== Whole-cell proteome of the human MM1 leukemia cell line (rows 1–244 of 5877) ==

The MM1 cell line was grown in culture as part of a large panel of human acute myeloid leukemia cell lines and lysed whole for label-free shotgun proteomics. The panel was built to compare protein networks across genetically different AML models.

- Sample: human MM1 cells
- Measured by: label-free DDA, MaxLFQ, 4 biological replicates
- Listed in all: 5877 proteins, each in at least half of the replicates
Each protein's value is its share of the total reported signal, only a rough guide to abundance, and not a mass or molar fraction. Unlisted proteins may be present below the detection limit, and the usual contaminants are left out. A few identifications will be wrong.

ACTG1 (Actin, cytoplasmic 2) [P63261]: 1.6%; ENO1 (Alpha-enolase) [P06733]: 1.2%; VIM (Vimentin) [P08670]: 0.96%; GAPDH (Glyceraldehyde-3-phosphate dehydrogenase) [P04406]: 0.94%; H2BC4/H2BC12/H2BC12L/… (Histone H2B type 1-C/E/F/G/I) [P62807]: 0.92%; CAT (Catalase) [P04040]: 0.87%; EEF1A1/EEF1A1P5 (Elongation factor 1-alpha 1) [P68104]: 0.8%; TUBB (Tubulin beta chain) [P07437]: 0.78%; MYH9 (Myosin-9) [P35579]: 0.77%; P4HB (Protein disulfide-isomerase) [P07237]: 0.77%; TUBA1B (Tubulin alpha-1B chain) [P68363]: 0.7%; PKM (Pyruvate kinase PKM) [P14618]: 0.67%.
LCP1 (Plastin-2) [P13796]: 0.65%; HSP90AB1 (Heat shock protein HSP 90-beta) [P08238]: 0.64%; ALDOA (Fructose-bisphosphate aldolase A) [P04075]: 0.57%; NCL (Nucleolin) [P19338]: 0.55%; CALR (Calreticulin) [P27797]: 0.53%; HSPA8 (Heat shock cognate 71 kDa protein) [P11142]: 0.51%; HNRNPA2B1 (Heterogeneous nuclear ribonucleoproteins A2/B1) [P22626]: 0.47%; CFL1 (Cofilin-1) [P23528]: 0.45%; AHNAK (Neuroblast differentiation-associated protein AHNAK) [Q09666]: 0.44%; H4C1 (Histone H4) [P62805]: 0.44%; HSPD1 (60 kDa heat shock protein, mitochondrial) [P10809]: 0.44%; EEF2 (Elongation factor 2) [P13639]: 0.43%.
TPI1 (Triosephosphate isomerase) [P60174]: 0.43%; TLN1 (Talin-1) [Q9Y490]: 0.42%; PRKDC (DNA-dependent protein kinase catalytic subunit) [P78527]: 0.41%; H1-2 (Histone H1.2) [P16403]: 0.39%; PGK1 (Phosphoglycerate kinase 1) [P00558]: 0.39%; FLNA (Filamin-A) [P21333]: 0.38%; ACTN4 (Alpha-actinin-4) [O43707]: 0.38%; HSPA5 (Endoplasmic reticulum chaperone BiP) [P11021]: 0.36%; CES1 (Liver carboxylesterase 1) [P23141]: 0.36%; PPIA (Peptidyl-prolyl cis-trans isomerase A) [P62937]: 0.36%; HNRNPU (Heterogeneous nuclear ribonucleoprotein U) [Q00839]: 0.35%; ATP5F1B (ATP synthase F(1) complex subunit beta, mitochondrial) [P06576]: 0.35%.
LDHA (L-lactate dehydrogenase A chain) [P00338]: 0.35%; HNRNPK (Heterogeneous nuclear ribonucleoprotein K) [P61978]: 0.35%; H2AC18/H2AC20 (Histone H2A type 2-A) [Q6FI13]: 0.35%; HSP90AA1 (Heat shock protein HSP 90-alpha) [P07900]: 0.34%; PDIA3 (Protein disulfide-isomerase A3) [P30101]: 0.33%; TMSB4X (Thymosin beta-4) [P62328]: 0.33%; MSN (Moesin) [P26038]: 0.32%; ATP5F1A (ATP synthase F(1) complex subunit alpha, mitochondrial) [P25705]: 0.32%; AK2 (Adenylate kinase 2, mitochondrial) [P54819]: 0.29%; TKT (Transketolase) [P29401]: 0.29%; HSPA9 (Stress-70 protein, mitochondrial) [P38646]: 0.28%; LGALS1 (Galectin-1) [P09382]: 0.27%.
LDHB (L-lactate dehydrogenase B chain) [P07195]: 0.27%; PFN1 (Profilin-1) [P07737]: 0.26%; FABP5 (Fatty acid-binding protein 5) [Q01469]: 0.25%; HSP90B1 (Endoplasmin) [P14625]: 0.24%; H3C15 (Histone H3.2) [Q71DI3]: 0.24%; NPM1 (Nucleophosmin) [P06748]: 0.23%; ANXA2/ANXA2P2 (Annexin A2) [P07355]: 0.23%; CAPG (Macrophage-capping protein) [P40121]: 0.23%; MDH2 (Malate dehydrogenase, mitochondrial) [P40926]: 0.23%; GANAB (Neutral alpha-glucosidase AB) [Q14697]: 0.22%; PRDX1 (Peroxiredoxin-1) [Q06830]: 0.22%; HNRNPA1 (Heterogeneous nuclear ribonucleoprotein A1) [P09651]: 0.22%.
LMNB1 (Lamin-B1) [P20700]: 0.22%; CANX (Calnexin) [P27824]: 0.22%; CLTC (Clathrin heavy chain 1) [Q00610]: 0.21%; TALDO1 (Transaldolase) [P37837]: 0.21%; TPM3 (Tropomyosin alpha-3 chain) [P06753]: 0.21%; YWHAE (14-3-3 protein epsilon) [P62258]: 0.21%; H1-5 (Histone H1.5) [P16401]: 0.2%; HNRNPM (Heterogeneous nuclear ribonucleoprotein M) [P52272]: 0.2%; HADHA (Trifunctional enzyme subunit alpha, mitochondrial) [P40939]: 0.2%; LRPPRC (Leucine-rich PPR motif-containing protein, mitochondrial) [P42704]: 0.19%; ARHGDIB (Rho GDP-dissociation inhibitor 2) [P52566]: 0.19%; CAP1 (Adenylyl cyclase-associated protein 1) [Q01518]: 0.18%.
F13A1 (Coagulation factor XIII A chain) [P00488]: 0.18%; RNH1 (Ribonuclease inhibitor) [P13489]: 0.18%; UBA1 (Ubiquitin-like modifier-activating enzyme 1) [P22314]: 0.18%; VCL (Vinculin) [P18206]: 0.18%; IQGAP1 (Ras GTPase-activating-like protein IQGAP1) [P46940]: 0.18%; HNRNPC (Heterogeneous nuclear ribonucleoproteins C1/C2) [P07910]: 0.17%; HSPB1 (Heat shock protein beta-1) [P04792]: 0.17%; FASN (Fatty acid synthase) [P49327]: 0.17%; XRCC6 (X-ray repair cross-complementing protein 6) [P12956]: 0.17%; MDH1 (Malate dehydrogenase, cytoplasmic) [P40925]: 0.17%; STIP1 (Stress-induced-phosphoprotein 1) [P31948]: 0.17%; RPN1 (Dolichyl-diphosphooligosaccharide--protein glycosyltransferase subunit 1) [P04843]: 0.16%.
SERBP1 (SERPINE1 mRNA-binding protein 1) [Q8NC51]: 0.16%; MCM6 (DNA replication licensing factor MCM6) [Q14566]: 0.16%; YWHAZ (14-3-3 protein zeta/delta) [P63104]: 0.16%; ACLY (ATP-citrate synthase) [P53396]: 0.16%; FLNB (Filamin-B) [O75369]: 0.16%; NME2 (Nucleoside diphosphate kinase B) [P22392]: 0.16%; GSTP1 (Glutathione S-transferase P) [P09211]: 0.16%; PDIA6 (Protein disulfide-isomerase A6) [Q15084]: 0.16%; ACTN1 (Alpha-actinin-1) [P12814]: 0.15%; DHX9 (ATP-dependent RNA helicase A) [Q08211]: 0.15%; TXN (Thioredoxin) [P10599]: 0.15%; RPL3 (Large ribosomal subunit protein uL3) [P39023]: 0.15%.
LYZ (Lysozyme C) [P61626]: 0.15%; GPI (Glucose-6-phosphate isomerase) [P06744]: 0.15%; ACTR3 (Actin-related protein 3) [P61158]: 0.15%; SND1 (Staphylococcal nuclease domain-containing protein 1) [Q7KZF4]: 0.15%; SLC25A6 (ADP/ATP translocase 3) [P12236]: 0.15%; MCM3 (DNA replication licensing factor MCM3) [P25205]: 0.15%; RPS27A (Ubiquitin-ribosomal protein eS31 fusion protein) [P62979]: 0.15%; HNRNPA3 (Heterogeneous nuclear ribonucleoprotein A3) [P51991]: 0.15%; STMN1 (Stathmin) [P16949]: 0.15%; CCT8 (T-complex protein 1 subunit theta) [P50990]: 0.14%; CLIC1 (Chloride intracellular channel protein 1) [O00299]: 0.14%; KPNB1 (Importin subunit beta-1) [Q14974]: 0.14%.
VCP (Transitional endoplasmic reticulum ATPase) [P55072]: 0.14%; HNRNPD (Heterogeneous nuclear ribonucleoprotein D0) [Q14103]: 0.14%; TAGLN2 (Transgelin-2) [P37802]: 0.14%; PARP1 (Poly [ADP-ribose] polymerase 1) [P09874]: 0.14%; RAN (GTP-binding nuclear protein Ran) [P62826]: 0.14%; GDI2 (Rab GDP dissociation inhibitor beta) [P50395]: 0.14%; XRCC5 (X-ray repair cross-complementing protein 5) [P13010]: 0.14%; RPS4X (Small ribosomal subunit protein eS4, X isoform) [P62701]: 0.14%; RPS3A (Small ribosomal subunit protein eS1) [P61247]: 0.14%; IDH2 (Isocitrate dehydrogenase [NADP], mitochondrial) [P48735]: 0.14%; TUFM (Elongation factor Tu, mitochondrial) [P49411]: 0.14%; PPIB (Peptidyl-prolyl cis-trans isomerase B) [P23284]: 0.14%.
PARK7 (Parkinson disease protein 7) [Q99497]: 0.14%; HMGB1/HMGB1P1 (High mobility group protein B1) [P09429]: 0.13%; DYNC1H1 (Cytoplasmic dynein 1 heavy chain 1) [Q14204]: 0.13%; MTHFD1 (C-1-tetrahydrofolate synthase, cytoplasmic) [P11586]: 0.13%; MCM4 (DNA replication licensing factor MCM4) [P33991]: 0.13%; EEF1G (Elongation factor 1-gamma) [P26641]: 0.13%; HNRNPH1 (Heterogeneous nuclear ribonucleoprotein H) [P31943]: 0.13%; CSE1L (Exportin-2) [P55060]: 0.13%; LMNA (Prelamin-A/C) [P02545]: 0.13%; MCM7 (DNA replication licensing factor MCM7) [P33993]: 0.13%; PTBP1 (Polypyrimidine tract-binding protein 1) [P26599]: 0.13%; RPS3 (Small ribosomal subunit protein uS3) [P23396]: 0.13%.
HNRNPL (Heterogeneous nuclear ribonucleoprotein L) [P14866]: 0.13%; PSME1 (Proteasome activator complex subunit 1) [Q06323]: 0.12%; DDX5 (Probable ATP-dependent RNA helicase DDX5) [P17844]: 0.12%; PDIA4 (Protein disulfide-isomerase A4) [P13667]: 0.12%; HSPA1A (Heat shock 70 kDa protein 1A) [V9GZ37]: 0.12%; RPL6 (Large ribosomal subunit protein eL6) [Q02878]: 0.12%; ETFA (Electron transfer flavoprotein subunit alpha, mitochondrial) [P13804]: 0.12%; CALM1 (Calmodulin) [E7EMB3]: 0.12%; RBBP4 (Histone-binding protein RBBP4) [Q09028]: 0.12%; PHB1 (Prohibitin 1) [P35232]: 0.12%; PLEC (Plectin) [Q15149]: 0.12%; PPP2R1A (Serine/threonine-protein phosphatase 2A 65 kDa regulatory subunit A alpha isoform) [P30153]: 0.12%.
PABPC1 (Polyadenylate-binding protein 1) [P11940]: 0.12%; RPS2 (Small ribosomal subunit protein uS5) [P15880]: 0.12%; CCT2 (T-complex protein 1 subunit beta) [P78371]: 0.12%; ANXA6 (Annexin) [E5RK69]: 0.12%; S100A11 (Protein S100-A11) [P31949]: 0.12%; SET (Protein SET) [Q01105]: 0.12%; ANXA5 (Annexin A5) [P08758]: 0.11%; ERP29 (Endoplasmic reticulum resident protein 29) [P30040]: 0.11%; RPL8 (Large ribosomal subunit protein uL2) [P62917]: 0.11%; DDX39B (Spliceosome RNA helicase DDX39B) [Q13838]: 0.11%; PRDX6 (Peroxiredoxin-6) [P30041]: 0.11%; RPL11 (Large ribosomal subunit protein uL5) [P62913]: 0.11%.
TRIM28 (Transcription intermediary factor 1-beta) [Q13263]: 0.11%; KHSRP (Far upstream element-binding protein 2) [Q92945]: 0.11%; ECH1 (Delta(3,5)-Delta(2,4)-dienoyl-CoA isomerase, mitochondrial) [Q13011]: 0.11%; NASP (Nuclear autoantigenic sperm protein) [P49321]: 0.11%; TYMP (Thymidine phosphorylase) [P19971]: 0.11%; CCT3 (T-complex protein 1 subunit gamma) [P49368]: 0.11%; IMMT (MICOS complex subunit MIC60) [Q16891]: 0.11%; SFPQ (Splicing factor, proline- and glutamine-rich) [P23246]: 0.11%; PCBP1 (Poly(rC)-binding protein 1) [Q15365]: 0.11%; PRDX2 (Peroxiredoxin-2) [P32119]: 0.11%; EIF4A1 (Eukaryotic initiation factor 4A-I) [P60842]: 0.11%; RACK1 (Small ribosomal subunit protein RACK1) [P63244]: 0.11%.
DDX21 (Nucleolar RNA helicase 2) [Q9NR30]: 0.11%; HNRNPR (Heterogeneous nuclear ribonucleoprotein R) [O43390]: 0.11%; MACROH2A1 (Core histone macro-H2A.1) [O75367]: 0.11%; RPS19 (Small ribosomal subunit protein eS19) [P39019]: 0.11%; YWHAG (14-3-3 protein gamma) [P61981]: 0.1%; MOB4 (MOB-like protein phocein) [Q9Y3A3]: 0.1%; PGD (6-phosphogluconate dehydrogenase, decarboxylating) [P52209]: 0.1%; RPL7A (Large ribosomal subunit protein eL8) [P62424]: 0.1%; EIF3A (Eukaryotic translation initiation factor 3 subunit A) [Q14152]: 0.1%; EPRS1 (Bifunctional glutamate/proline--tRNA ligase) [P07814]: 0.1%; MCM5 (DNA replication licensing factor MCM5) [P33992]: 0.1%; MYL6 (Myosin light polypeptide 6) [P60660]: 0.1%.
HLA-A (HLA class I histocompatibility antigen, A alpha chain) [P04439]: 0.1%; CORO1A (Coronin-1A) [P31146]: 0.1%; ILF3 (Interleukin enhancer-binding factor 3) [Q12906]: 0.1%; RPLP0/RPLP0P6 (Large ribosomal subunit protein uL10) [P05388]: 0.1%; CAPZB (F-actin-capping protein subunit beta) [P47756]: 0.1%; CCT6A (T-complex protein 1 subunit zeta) [P40227]: 0.1%; PTPN6 (Tyrosine-protein phosphatase non-receptor type 6) [P29350]: 0.099%; HADHB (Trifunctional enzyme subunit beta, mitochondrial) [P55084]: 0.098%; CCT5 (T-complex protein 1 subunit epsilon) [P48643]: 0.097%; PCNA (Proliferating cell nuclear antigen) [P12004]: 0.097%; ATIC (Bifunctional purine biosynthesis protein ATIC) [P31939]: 0.097%; RPL15 (Large ribosomal subunit protein eL15) [P61313]: 0.096%.
HCLS1 (Hematopoietic lineage cell-specific protein) [P14317]: 0.096%; RPS9 (Small ribosomal subunit protein uS4) [P46781]: 0.096%; TUBB4B (Tubulin beta-4B chain) [P68371]: 0.096%; SYNCRIP (Heterogeneous nuclear ribonucleoprotein Q) [O60506]: 0.095%; PTMA (Prothymosin alpha) [P06454]: 0.095%; CDC42 (Cell division control protein 42 homolog) [P60953]: 0.095%; ALDH2 (Aldehyde dehydrogenase, mitochondrial) [P05091]: 0.095%; RPS18 (Small ribosomal subunit protein uS13) [P62269]: 0.094%; RPSA (Small ribosomal subunit protein uS2) [P08865]: 0.094%; IMPDH2 (Inosine-5'-monophosphate dehydrogenase 2) [P12268]: 0.094%; ANP32A (Acidic leucine-rich nuclear phosphoprotein 32 family member A) [P39687]: 0.094%; ARPC1B (Actin-related protein 2/3 complex subunit 1B) [O15143]: 0.093%.
RPL4 (Large ribosomal subunit protein uL4) [P36578]: 0.093%; SERPINB1 (Leukocyte elastase inhibitor) [P30740]: 0.093%; PRKCSH (Glucosidase 2 subunit beta) [P14314]: 0.093%; SNRNP200 (U5 small nuclear ribonucleoprotein 200 kDa helicase) [O75643]: 0.092%; GCN1 (Stalled ribosome sensor GCN1) [Q92616]: 0.091%; PYGL (Glycogen phosphorylase, liver form) [P06737]: 0.091%; MATR3 (Matrin-3) [A8MXP9]: 0.091%; RPS13 (Small ribosomal subunit protein uS15) [P62277]: 0.091%; MCM2 (DNA replication licensing factor MCM2) [P49736]: 0.09%; RPLP2 (Large ribosomal subunit protein P2) [P05387]: 0.09%; YWHAB (14-3-3 protein beta/alpha) [P31946]: 0.089%; PGAM1 (Phosphoglycerate mutase 1) [P18669]: 0.089%.
ITGAL (Integrin alpha-L) [P20701]: 0.089%; HSPH1 (Heat shock protein 105 kDa) [Q92598]: 0.088%; MYO1G (Unconventional myosin-Ig) [B0I1T2]: 0.088%; PHGDH (D-3-phosphoglycerate dehydrogenase) [O43175]: 0.088%; ACO2 (Aconitate hydratase, mitochondrial) [Q99798]: 0.087%; RPL10A (Large ribosomal subunit protein uL1) [P62906]: 0.086%; VDAC2 (Non-selective voltage-gated ion channel VDAC2) [P45880]: 0.086%; COTL1 (Coactosin-like protein) [Q14019]: 0.086%; G6PD (Glucose-6-phosphate 1-dehydrogenase) [P11413]: 0.086%; GLUD1 (Glutamate dehydrogenase 1, mitochondrial) [P00367]: 0.085%; EIF4G1 (Eukaryotic translation initiation factor 4 gamma 1) [Q04637]: 0.085%; ARPC2 (Actin-related protein 2/3 complex subunit 2) [O15144]: 0.085%.
CCT4 (T-complex protein 1 subunit delta) [P50991]: 0.085%; SF3B1 (Splicing factor 3B subunit 1) [O75533]: 0.085%; WDR1 (WD repeat-containing protein 1) [O75083]: 0.085%; VAMP8 (Vesicle-associated membrane protein 8) [Q9BV40]: 0.084%; BASP1 (Brain acid soluble protein 1) [P80723]: 0.084%; PA2G4 (Proliferation-associated protein 2G4) [Q9UQ80]: 0.083%; TCP1 (T-complex protein 1 subunit alpha) [P17987]: 0.083%; ACAT1 (Acetyl-CoA acetyltransferase, mitochondrial) [P24752]: 0.083%; HSPA4 (Heat shock 70 kDa protein 4) [P34932]: 0.083%; YARS1 (Tyrosine--tRNA ligase, cytoplasmic) [P54577]: 0.082%; SAMHD1 (Deoxynucleoside triphosphate triphosphohydrolase SAMHD1) [Q9Y3Z3]: 0.082%; SOD1 (Superoxide dismutase [Cu-Zn]) [P00441]: 0.082%.
CA2 (Carbonic anhydrase 2) [P00918]: 0.082%; EIF5A/EIF5AL1 (Eukaryotic translation initiation factor 5A-1) [P63241]: 0.082%; PDCD6IP (Programmed cell death 6-interacting protein) [Q8WUM4]: 0.082%; IDH1 (Isocitrate dehydrogenase [NADP] cytoplasmic) [O75874]: 0.081%.

Catalase ranks among the most abundant proteins, and liver carboxylesterase 1, an enzyme also made by monocytes and macrophages, ranks high. Much of the rest of the top of the list is cytoskeletal, glycolytic, chaperone and histone proteins, as expected for cultured leukemia cells.